## ZMO2005 ATP synthase protein I in Zymomonas mobilis

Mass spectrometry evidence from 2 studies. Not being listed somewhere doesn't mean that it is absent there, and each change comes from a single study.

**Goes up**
cellobiose-adapted growth vs glucose growth, in cell pellets of Zymomonas mobilis ZM4 expressing Caulobacter crescentus glycosyl hydrolase GH3: 1.9× (n=3)
sucrose-adapted growth vs glucose growth, in cell pellets of Zymomonas mobilis ZM4 expressing Caulobacter crescentus glycosyl hydrolase GH3: 1.5× (n=3)

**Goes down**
oxygen exposure for 120 min vs anaerobic time zero, in Zymomonas mobilis ZM4 cultures in minimal glucose medium: 2.1× (n=3)